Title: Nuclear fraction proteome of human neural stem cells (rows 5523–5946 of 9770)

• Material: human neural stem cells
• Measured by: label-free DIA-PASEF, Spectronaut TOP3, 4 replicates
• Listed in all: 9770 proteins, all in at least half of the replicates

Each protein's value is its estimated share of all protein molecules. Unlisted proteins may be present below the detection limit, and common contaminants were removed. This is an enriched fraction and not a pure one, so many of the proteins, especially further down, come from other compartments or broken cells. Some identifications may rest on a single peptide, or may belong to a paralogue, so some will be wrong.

5523. ARG2  19 ppm
5524. PPP3R1  19 ppm
5525. HTRA2  19 ppm
5526. SNX15  19 ppm
5527. LPGAT1  19 ppm
5528. PAPSS2  19 ppm
5529. CEP70  19 ppm
5530. ECPAS  19 ppm
5531. BMPR1A  19 ppm
5532. CYB561  19 ppm
5533. ARL2BP  19 ppm
5534. MRPL53  19 ppm
5535. MAPK8IP3  19 ppm
5536. USP9X  19 ppm
5537. WDR81  19 ppm
5538. GRIPAP1  19 ppm
5539. MICU2  19 ppm
5540. AAGAB  19 ppm
5541. FNDC3B  19 ppm
5542. PRKAG1  19 ppm
5543. BAD  19 ppm
5544. BID  19 ppm
5545. RADX  19 ppm
5546. CLIP2  19 ppm
5547. DYNLRB1  19 ppm
5548. TLCD4  19 ppm
5549. TMEM9  19 ppm
5550. PTP4A1  19 ppm
5551. GLRX5  19 ppm
5552. GNG8  19 ppm
5553. DUSP12  19 ppm
5554. UBE2R2  19 ppm
5555. C11orf54  19 ppm
5556. SENP7  19 ppm
5557. DYNLT2B  19 ppm
5558. NECAP2  19 ppm
5559. REEP4  19 ppm
5560. AKT3  19 ppm
5561. TRAF4  19 ppm
5562. WWTR1  19 ppm
5563. CDC34  19 ppm
5564. RBL1  19 ppm
5565. VWA1  19 ppm
5566. HEBP2  19 ppm
5567. GCLM  19 ppm
5568. DIS3L  19 ppm
5569. VPS50  19 ppm
5570. CORO7  19 ppm
5571. PTPN12  19 ppm
5572. SPTY2D1  19 ppm
5573. CDC7  19 ppm
5574. KIF7  19 ppm
5575. WWP1  19 ppm
5576. CHTF8  19 ppm
5577. SLC49A4  19 ppm
5578. HSPA1L  19 ppm
5579. RABEP1  19 ppm
5580. HDAC8  19 ppm
5581. EBF3  19 ppm
5582. C1orf159  19 ppm
5583. DAGLB  19 ppm
5584. ALG11  19 ppm
5585. FBXO30  19 ppm
5586. PRKACB  19 ppm
5587. RXRA  19 ppm
5588. CLASRP  19 ppm
5589. DCAF8  19 ppm
5590. PFKFB2  19 ppm
5591. SLC44A1  19 ppm
5592. SLC38A1  19 ppm
5593. SLC5A3  19 ppm
5594. KIF3B  19 ppm
5595. BACH1  19 ppm
5596. FBLN1  19 ppm
5597. CNEP1R1  19 ppm
5598. ZDHHC18  19 ppm
5599. SMIM1  19 ppm
5600. SETD1B  19 ppm
5601. BPNT1  19 ppm
5602. GINS3  19 ppm
5603. GJC1  19 ppm
5604. METTL2B  19 ppm
5605. VPS16  19 ppm
5606. ZMIZ1  19 ppm
5607. CPNE2  19 ppm
5608. RIC8A  19 ppm
5609. HS6ST1  19 ppm
5610. ZFX  19 ppm
5611. GPR19  19 ppm
5612. ZNHIT3  19 ppm
5613. UBE2G1  19 ppm
5614. FAM241B  19 ppm
5615. ATP5PF  19 ppm
5616. TBC1D9  19 ppm
5617. CEP68  19 ppm
5618. PSMB11  19 ppm
5619. SOX12  19 ppm
5620. CDCA3  19 ppm
5621. GNPDA2  19 ppm
5622. CDK10  19 ppm
5623. PTPRU  19 ppm
5624. ADAT1  19 ppm
5625. STX10  19 ppm
5626. STAT5B  19 ppm
5627. LPCAT2  19 ppm
5628. GAP43  19 ppm
5629. WASHC4  19 ppm
5630. TES  19 ppm
5631. LIMK1  19 ppm
5632. ERAP1  19 ppm
5633. EXOC2  19 ppm
5634. RPUSD4  19 ppm
5635. TLK1  19 ppm
5636. CCNC  19 ppm
5637. IFITM2  19 ppm
5638. TM7SF3  19 ppm
5639. MKS1  19 ppm
5640. LRRC8D  19 ppm
5641. MTMR6  19 ppm
5642. FAM111B  19 ppm
5643. PNMA8A  19 ppm
5644. PPP4R1  19 ppm
5645. ATP6V1E1  19 ppm
5646. SEC22A  19 ppm
5647. MBOAT2  19 ppm
5648. MAPK14  19 ppm
5649. EPHB3  19 ppm
5650. ATG2B  19 ppm
5651. OBI1  19 ppm
5652. MTOR  19 ppm
5653. TMEM237  19 ppm
5654. IFI16  19 ppm
5655. ARHGAP17  19 ppm
5656. HMBS  19 ppm
5657. TIPIN  18 ppm
5658. NOS1AP  18 ppm
5659. CYBRD1  18 ppm
5660. STOM  18 ppm
5661. RABGAP1L  18 ppm
5662. NAB1  18 ppm
5663. GPN1  18 ppm
5664. NOMO2  18 ppm
5665. GABARAP  18 ppm
5666. SYVN1  18 ppm
5667. RAB33B  18 ppm
5668. LRP4  18 ppm
5669. DUS3L  18 ppm
5670. MLF1  18 ppm
5671. NTAQ1  18 ppm
5672. NRBP1  18 ppm
5673. HEATR6  18 ppm
5674. CENATAC  18 ppm
5675. PCDHB2  18 ppm
5676. RWDD4  18 ppm
5677. GPSM1  18 ppm
5678. MED8  18 ppm
5679. MRPS5  18 ppm
5680. SVBP  18 ppm
5681. CHMP3  18 ppm
5682. BOD1  18 ppm
5683. OSBPL11  18 ppm
5684. EXTL3  18 ppm
5685. ACOX1  18 ppm
5686. NUDCD3  18 ppm
5687. C2CD2  18 ppm
5688. DRG2  18 ppm
5689. CPOX  18 ppm
5690. ZNF485  18 ppm
5691. MAP2K4  18 ppm
5692. NEBL  18 ppm
5693. GMNN  18 ppm
5694. PRKCD  18 ppm
5695. NET1  18 ppm
5696. MTR  18 ppm
5697. APPL2  18 ppm
5698. LGALSL  18 ppm
5699. SAR1B  18 ppm
5700. PTTG1  18 ppm
5701. PTX3  18 ppm
5702. SLC39A11  18 ppm
5703. PDK1  18 ppm
5704. SSH1  18 ppm
5705. SULF1  18 ppm
5706. RECQL4  18 ppm
5707. WDCP  18 ppm
5708. CACHD1  18 ppm
5709. HIP1R  18 ppm
5710. HAUS2  18 ppm
5711. FAAP24  18 ppm
5712. ALG1  18 ppm
5713. TCTN1  18 ppm
5714. IFT27  18 ppm
5715. THUMPD3  18 ppm
5716. RMI1  18 ppm
5717. CUEDC2  18 ppm
5718. ATAD3A  18 ppm
5719. LYRM2  18 ppm
5720. GSDME  18 ppm
5721. VMA12  18 ppm
5722. FOXJ2  18 ppm
5723. ZNF414  18 ppm
5724. SOD2  18 ppm
5725. DSCC1  18 ppm
5726. SRCIN1  18 ppm
5727. FTL  18 ppm
5728. CERS5  18 ppm
5729. DYNC2I1  18 ppm
5730. SBF2  18 ppm
5731. HDHD2  18 ppm
5732. CD99L2  18 ppm
5733. LCMT1  18 ppm
5734. PEX3  18 ppm
5735. N4BP1  18 ppm
5736. RAPH1  18 ppm
5737. TENM4  18 ppm
5738. PPT2  18 ppm
5739. IRF2BPL  18 ppm
5740. IPO11  18 ppm
5741. MZT1  18 ppm
5742. PLEKHO1  18 ppm
5743. MAP3K11  18 ppm
5744. SH3BP1  18 ppm
5745. SESN3  18 ppm
5746. PARP16  18 ppm
5747. CTSL  18 ppm
5748. TRMT61A  18 ppm
5749. PIAS3  18 ppm
5750. RAB39B  18 ppm
5751. P3H4  18 ppm
5752. EDEM3  18 ppm
5753. CEP192  18 ppm
5754. SLC16A2  18 ppm
5755. ARHGAP12  18 ppm
5756. FSTL1  18 ppm
5757. CRCP  18 ppm
5758. MED29  18 ppm
5759. PCYT2  18 ppm
5760. SIRPA  18 ppm
5761. C12orf57  18 ppm
5762. WASHC3  18 ppm
5763. TFE3  18 ppm
5764. GBF1  18 ppm
5765. MRNIP  18 ppm
5766. PLEKHA6  18 ppm
5767. TMCC3  18 ppm
5768. PARP14  18 ppm
5769. CDIP1  18 ppm
5770. TMEM179B  18 ppm
5771. CDYL2  18 ppm
5772. CDK17  18 ppm
5773. CCDC127  18 ppm
5774. INO80D  18 ppm
5775. PCK2  18 ppm
5776. TMCC1  18 ppm
5777. EPHX2  18 ppm
5778. OCIAD2  18 ppm
5779. HERC2  18 ppm
5780. NHSL1  18 ppm
5781. TMEM87A  18 ppm
5782. NIBAN2  18 ppm
5783. PLEKHA8  18 ppm
5784. PDCL  18 ppm
5785. ZNF625  18 ppm
5786. ARNT2  18 ppm
5787. RNF130  18 ppm
5788. ADPRS  18 ppm
5789. ASPHD2  18 ppm
5790. CC2D2A  18 ppm
5791. CCDC43  18 ppm
5792. IQSEC1  18 ppm
5793. BFSP1  18 ppm
5794. PLPPR3  18 ppm
5795. LRRC4  18 ppm
5796. STBD1  18 ppm
5797. PPP1R2  18 ppm
5798. OSTM1  18 ppm
5799. ESPL1  18 ppm
5800. PEAK1  18 ppm
5801. FBXO5  18 ppm
5802. URGCP  18 ppm
5803. NCS1  18 ppm
5804. ZDHHC13  18 ppm
5805. NFATC3  18 ppm
5806. IQGAP3  17 ppm
5807. MYCL  17 ppm
5808. DYNC2H1  17 ppm
5809. POLL  17 ppm
5810. UBXN6  17 ppm
5811. FHOD1  17 ppm
5812. SMYD3  17 ppm
5813. POLR1H  17 ppm
5814. MLLT3  17 ppm
5815. FZD8  17 ppm
5816. SENP6  17 ppm
5817. TMEM192  17 ppm
5818. WDR24  17 ppm
5819. CEP85  17 ppm
5820. GPR107  17 ppm
5821. HSBP1  17 ppm
5822. GTF3C6  17 ppm
5823. OSGEPL1  17 ppm
5824. FANCM  17 ppm
5825. ZNF280D  17 ppm
5826. LIPT2  17 ppm
5827. PPM1B  17 ppm
5828. SLC6A9  17 ppm
5829. MARK1  17 ppm
5830. PITRM1  17 ppm
5831. TXNDC17  17 ppm
5832. ETHE1  17 ppm
5833. BBS2  17 ppm
5834. EIF2AK3  17 ppm
5835. TNRC6B  17 ppm
5836. RTN4R  17 ppm
5837. MAPKAPK2  17 ppm
5838. AMOTL1  17 ppm
5839. MCFD2  17 ppm
5840. ABCA12  17 ppm
5841. NRDE2  17 ppm
5842. INO80B  17 ppm
5843. PIP4P2  17 ppm
5844. MAGED1  17 ppm
5845. TGIF1  17 ppm
5846. TSPAN9  17 ppm
5847. TMEM11  17 ppm
5848. APPL1  17 ppm
5849. RGS3  17 ppm
5850. CTDNEP1  17 ppm
5851. ATXN7L3B  17 ppm
5852. MRPL10  17 ppm
5853. TMEM129  17 ppm
5854. SCPEP1  17 ppm
5855. MYO1E  17 ppm
5856. ZKSCAN2  17 ppm
5857. CUL7  17 ppm
5858. PDCD2  17 ppm
5859. MLLT10  17 ppm
5860. CAT  17 ppm
5861. PCDHGB7  17 ppm
5862. MTERF1  17 ppm
5863. SLC30A7  17 ppm
5864. GOPC  17 ppm
5865. BAG1  17 ppm
5866. BRWD1  17 ppm
5867. TOR1A  17 ppm
5868. CYHR1  17 ppm
5869. COL5A1  17 ppm
5870. LSM11  17 ppm
5871. RPAP2  17 ppm
5872. TMEM147  17 ppm
5873. ELMO1  17 ppm
5874. ZNF606  17 ppm
5875. HAUS7  17 ppm
5876. CAPN6  17 ppm
5877. NFIL3  17 ppm
5878. ASXL1  17 ppm
5879. SLC35F2  17 ppm
5880. ZDHHC4  17 ppm
5881. RAB3B  17 ppm
5882. P4HA2  17 ppm
5883. TRIM46  17 ppm
5884. ETV6  17 ppm
5885. PEMT  17 ppm
5886. SNX8  17 ppm
5887. MNAT1  17 ppm
5888. FUCA2  17 ppm
5889. YJU2B  17 ppm
5890. LYRM4  17 ppm
5891. MVK  17 ppm
5892. GMPR2  17 ppm
5893. VARS2  17 ppm
5894. KIF24  17 ppm
5895. MRTFA  17 ppm
5896. TTC7B  17 ppm
5897. PPP1R11  17 ppm
5898. BCL2  17 ppm
5899. CHCHD7  17 ppm
5900. PIP4K2C  17 ppm
5901. NQO2  17 ppm
5902. MYL4  17 ppm
5903. BSCL2  17 ppm
5904. AJUBA  17 ppm
5905. XPOT  17 ppm
5906. SRPX  17 ppm
5907. WHR1  17 ppm
5908. CMC1  17 ppm
5909. TBC1D9B  17 ppm
5910. QTRT2  17 ppm
5911. TBCEL  17 ppm
5912. ERCC1  17 ppm
5913. SAV1  17 ppm
5914. PBK  17 ppm
5915. ARFIP1  17 ppm
5916. GORASP1  17 ppm
5917. INSIG1  17 ppm
5918. CEND1  17 ppm
5919. PHYH  17 ppm
5920. STOX2  17 ppm
5921. MT-ND5  17 ppm
5922. CTDSP1  17 ppm
5923. AP3S2  17 ppm
5924. PRRC1  17 ppm
5925. DCLK2  17 ppm
5926. GTPBP2  17 ppm
5927. SERINC1  17 ppm
5928. AP1S1  17 ppm
5929. NEGR1  17 ppm
5930. RIOK2  17 ppm
5931. LOXL2  17 ppm
5932. TBL1Y  17 ppm
5933. ZNF501  17 ppm
5934. ZBTB26  17 ppm
5935. SCARA5  17 ppm
5936. KDM6B  17 ppm
5937. KGD4  17 ppm
5938. HELZ2  17 ppm
5939. KIAA1958  17 ppm
5940. FDX2  17 ppm
5941. UBAP1  17 ppm
5942. ASXL2  17 ppm
5943. SRF  17 ppm
5944. NCEH1  17 ppm
5945. HSPA4L  17 ppm
5946. SPG7  17 ppm